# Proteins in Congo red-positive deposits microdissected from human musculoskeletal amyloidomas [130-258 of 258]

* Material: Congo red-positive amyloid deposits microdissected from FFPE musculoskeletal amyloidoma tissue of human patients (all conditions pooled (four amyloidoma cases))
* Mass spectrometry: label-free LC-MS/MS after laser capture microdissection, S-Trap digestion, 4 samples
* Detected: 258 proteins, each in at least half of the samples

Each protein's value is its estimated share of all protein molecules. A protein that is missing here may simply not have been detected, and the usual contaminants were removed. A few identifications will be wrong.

| symbol | protein name | abundance (ppm) | seen in |
| --- | --- | --- | --- |
| FGA | Fibrinogen alpha chain | 150 | 3/4 |
| C5 | Complement C5 | 150 | 4/4 |
| COTL1 | Coactosin-like protein | 150 | 2/4 |
| LGALS1 | Galectin-1 | 150 | 2/4 |
| ITIH4 | Inter-alpha-trypsin inhibitor heavy chain H4 | 150 | 4/4 |
| C7 | Complement component C7 | 140 | 3/4 |
| CLIC1 | Chloride intracellular channel protein 1 | 140 | 2/4 |
| COL1A1 | Collagen alpha-1(I) chain | 140 | 4/4 |
| ARG1 | Arginase-1 | 140 | 4/4 |
| CORO1A | Coronin-1A | 140 | 3/4 |
| PCOLCE | Procollagen C-endopeptidase enhancer 1 | 140 | 4/4 |
| PLG | Plasminogen | 130 | 4/4 |
| A2M | Alpha-2-macroglobulin | 130 | 4/4 |
| DCN | Decorin | 130 | 2/4 |
| SPP2 | Secreted phosphoprotein 24 | 130 | 2/4 |
| ATP5F1A | ATP synthase F(1) complex subunit alpha, mitochondrial | 130 | 3/4 |
| FTH1 | Ferritin heavy chain | 120 | 2/4 |
| PPIB | Peptidyl-prolyl cis-trans isomerase B | 120 | 3/4 |
| TNC | Tenascin | 120 | 4/4 |
| MYH9 | Myosin-9 | 120 | 3/4 |
| SDCBP | Syntenin-1 | 120 | 2/4 |
| RPS16 | Small ribosomal subunit protein uS9 | 120 | 2/4 |
| RAB7A | Ras-related protein Rab-7a | 120 | 2/4 |
| ACTR2 | Actin-related protein 2 | 120 | 2/4 |
| C4BPA | C4b-binding protein alpha chain | 120 | 4/4 |
| SMOC1 | SPARC-related modular calcium-binding protein 1 | 120 | 2/4 |
| PRSS23 | Serine protease 23 | 110 | 3/4 |
| ARHGDIB | Rho GDP-dissociation inhibitor 2 | 110 | 2/4 |
| MARCKS | Myristoylated alanine-rich C-kinase substrate | 110 | 2/4 |
| SERPINC1 | Antithrombin-III | 100 | 3/4 |
| VAT1 | Synaptic vesicle membrane protein VAT-1 homolog | 100 | 2/4 |
| FRZB | Secreted frizzled-related protein 3 | 100 | 2/4 |
| HPX | Hemopexin | 97 | 4/4 |
| CRTAC1 | Cartilage acidic protein 1 | 95 | 3/4 |
| CAT | Catalase | 94 | 3/4 |
| SERPINA4 | Kallistatin | 91 | 4/4 |
| COL18A1 | Collagen alpha-1(XVIII) chain | 91 | 4/4 |
| CILP | Cartilage intermediate layer protein 1 | 90 | 3/4 |
| SMOC2 | SPARC-related modular calcium-binding protein 2 | 90 | 2/4 |
| KCTD12 | BTB/POZ domain-containing protein KCTD12 | 90 | 2/4 |
| PLD3 | 5'-3' exonuclease PLD3 | 85 | 2/4 |
| ASAH1 | Acid ceramidase | 84 | 2/4 |
| LBP | Lipopolysaccharide-binding protein | 83 | 2/4 |
| HNRNPA2B1 | Heterogeneous nuclear ribonucleoproteins A2/B1 | 82 | 3/4 |
| ANG | Angiogenin | 80 | 2/4 |
| HLA-C | HLA class I histocompatibility antigen, C alpha chain | 79 | 2/4 |
| GSTO1 | Glutathione S-transferase omega-1 | 79 | 2/4 |
| BGN | Biglycan | 74 | 2/4 |
| MDH1 | Malate dehydrogenase, cytoplasmic | 74 | 2/4 |
| HP | Haptoglobin | 73 | 3/4 |
| ECM1 | Extracellular matrix protein 1 | 69 | 3/4 |
| TAGLN | Transgelin | 67 | 2/4 |
| TPM3 | Tropomyosin alpha-3 chain | 67 | 2/4 |
| IGFALS | Insulin-like growth factor-binding protein complex acid labile subunit | 67 | 2/4 |
| C6 | Complement component C6 | 67 | 3/4 |
| HNRNPA1 | Heterogeneous nuclear ribonucleoprotein A1 | 66 | 2/4 |
| ORM1 | Alpha-1-acid glycoprotein 1 | 65 | 2/4 |
| PGD | 6-phosphogluconate dehydrogenase, decarboxylating | 63 | 3/4 |
| ITIH2 | Inter-alpha-trypsin inhibitor heavy chain H2 | 63 | 3/4 |
| TKT | Transketolase | 60 | 3/4 |
| HLA-A | HLA class I histocompatibility antigen, A alpha chain | 59 | 2/4 |
| ANXA4 | Annexin A4 | 56 | 2/4 |
| PDIA3 | Protein disulfide-isomerase A3 | 55 | 3/4 |
| EMILIN1 | EMILIN-1 | 55 | 3/4 |
| EIF4A2 | Eukaryotic initiation factor 4A-II | 54 | 2/4 |
| FBLN1 | Fibulin-1 | 53 | 3/4 |
| F13A1 | Coagulation factor XIII A chain | 51 | 4/4 |
| MPO | Myeloperoxidase | 49 | 3/4 |
| TPP1 | Tripeptidyl-peptidase 1 | 48 | 2/4 |
| CP | Ceruloplasmin | 48 | 4/4 |
| ITIH1 | Inter-alpha-trypsin inhibitor heavy chain H1 | 48 | 3/4 |
| GGCT | Gamma-glutamylcyclotransferase | 47 | 2/4 |
| HNRNPU | Heterogeneous nuclear ribonucleoprotein U | 46 | 2/4 |
| SERPINE2 | Glia-derived nexin | 46 | 2/4 |
| SPON1 | Spondin-1 | 46 | 2/4 |
| RNH1 | Ribonuclease inhibitor | 45 | 2/4 |
| P4HB | Protein disulfide-isomerase | 44 | 2/4 |
| MDK | Midkine | 42 | 2/4 |
| PSAP | Prosaposin | 41 | 2/4 |
| CD44 | CD44 antigen | 41 | 2/4 |
| PRDX6 | Peroxiredoxin-6 | 40 | 2/4 |
| CAVIN1 | Caveolae-associated protein 1 | 40 | 2/4 |
| DPYSL2 | Dihydropyrimidinase-related protein 2 | 39 | 2/4 |
| F2 | Prothrombin | 38 | 2/4 |
| AHNAK | Neuroblast differentiation-associated protein AHNAK | 37 | 4/4 |
| GLUD1 | Glutamate dehydrogenase 1, mitochondrial | 37 | 2/4 |
| PGM1 | Phosphoglucomutase-1 | 36 | 2/4 |
| CCDC80 | Coiled-coil domain-containing protein 80 | 35 | 2/4 |
| FLNA | Filamin-A | 34 | 3/4 |
| EEF2 | Elongation factor 2 | 33 | 2/4 |
| CFH | Complement factor H | 33 | 3/4 |
| FERMT3 | Fermitin family homolog 3 | 33 | 2/4 |
| POSTN | Periostin | 32 | 2/4 |
| HSP90B1 | Endoplasmin | 29 | 2/4 |
| PRELP | Prolargin | 28 | 2/4 |
| CTHRC1 | Collagen triple helix repeat-containing protein 1 | 26 | 2/4 |
| COL8A1 | Collagen alpha-1(VIII) chain | 24 | 2/4 |
| KNG1 | Kininogen-1 | 24 | 3/4 |
| SERPIND1 | Heparin cofactor 2 | 22 | 2/4 |
| ADAMTS1 | A disintegrin and metalloproteinase with thrombospondin motifs 1 | 21 | 2/4 |
| ACTN4 | Alpha-actinin-4 | 21 | 2/4 |
| OGN | Mimecan | 18 | 2/4 |
| APOH | Beta-2-glycoprotein 1 | 18 | 2/4 |
| YWHAE | 14-3-3 protein epsilon | 18 | 2/4 |
| FBN1 | Fibrillin-1 | 17 | 3/4 |
| CDH1 | Cadherin-1 | 16 | 2/4 |
| LDHA | L-lactate dehydrogenase A chain | 16 | 2/4 |
| RPS3 | Small ribosomal subunit protein uS3 | 16 | 2/4 |
| OLFML3 | Olfactomedin-like protein 3 | 14 | 2/4 |
| THBS3 | Thrombospondin-3 | 14 | 2/4 |
| CANX | Calnexin | 12 | 2/4 |
| F12 | Coagulation factor XII | 10 | 2/4 |
| SFPQ | Splicing factor, proline- and glutamine-rich | 10 | 2/4 |
| TLN1 | Talin-1 | 10 | 3/4 |
| GNAS | Guanine nucleotide-binding protein G(s) subunit alpha isoforms XLas | 9 | 2/4 |
| TNXB | Tenascin-X | 8.6 | 3/4 |
| MXRA5 | Matrix-remodeling-associated protein 5 | 8.2 | 2/4 |
| CFB | Complement factor B | 8 | 2/4 |
| LRP1 | Prolow-density lipoprotein receptor-related protein 1 | 7.4 | 3/4 |
| SEMA3C | Semaphorin-3C | 7.4 | 2/4 |
| CLTC | Clathrin heavy chain 1 | 6.7 | 2/4 |
| ANXA6 | Annexin A6 | 6.7 | 2/4 |
| COL4A2 | Collagen alpha-2(IV) chain | 6.5 | 2/4 |
| HSPG2 | Basement membrane-specific heparan sulfate proteoglycan core protein | 5.6 | 2/4 |
| PRG4 | Proteoglycan 4 | 5.5 | 2/4 |
| PLEC | Plectin | 4 | 2/4 |
| SLIT3 | Slit homolog 3 protein | 3.9 | 2/4 |
| IQGAP1 | Ras GTPase-activating-like protein IQGAP1 | 3.5 | 2/4 |
| APOB | Apolipoprotein B-100 | 1.1 | 2/4 |